**Eukaryotic initiation factor 4A-II (EIF4A2) in Gallus gallus [Q8JFP1]**

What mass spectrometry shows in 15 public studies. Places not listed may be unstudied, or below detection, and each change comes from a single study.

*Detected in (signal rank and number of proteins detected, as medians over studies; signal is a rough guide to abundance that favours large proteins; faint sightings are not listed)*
- chondrogenic micromass culture — #30 of 5900 (1 study)
- DT40 cells — #50 of 5100 (2 studies, 47 to 52)
- brain — #67 of 6300 (1 study)
- DF-1 cells — #46 of 2800 (1 study)
- DF-1 cells (Gallus gallus with Infectious bursal disease virus) — #52 of 2900 (1 study)
- midbrain — #93 of 5800 (1 study)
- upper beak epithelium — #77 of 1500 (1 study)
- egg tooth — #85 of 1400 (1 study)
- bursa of Fabricius (Gallus gallus with Reticuloendotheliosis virus) — #170 of 5600 (1 study)
- skeletal muscle — #92 of 1000 (1 study)
- liver — #200 of 3300 (2 studies, 180 to 220)
- embryonic fibroblasts — #230 of 2300 (1 study)
- breast muscle — #150 of 840 (2 studies, 140 to 160)

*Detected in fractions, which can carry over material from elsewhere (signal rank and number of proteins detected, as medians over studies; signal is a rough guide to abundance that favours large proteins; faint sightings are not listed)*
- DT40 cells, chromatin — #39 of 4200 (1 study)
- pectoralis major muscle, sarcoplasmic reticulum — #150 of 1700 (1 study)

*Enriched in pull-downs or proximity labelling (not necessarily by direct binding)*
- anti-GFP pull-down of PCM1-GFP vs IgG control pull-down, in STIL knockout cells [pull-downs of centriolar satellites from sucrose gradient fractions of chicken STIL knockout DT40 cells expressing PCM1-GFP]: 7.3x (n=4)

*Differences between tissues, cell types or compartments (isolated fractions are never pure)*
- migrasomes (collagen) vs cell body [Gallus gallus embryo cells]: 1.3x lower (n=3)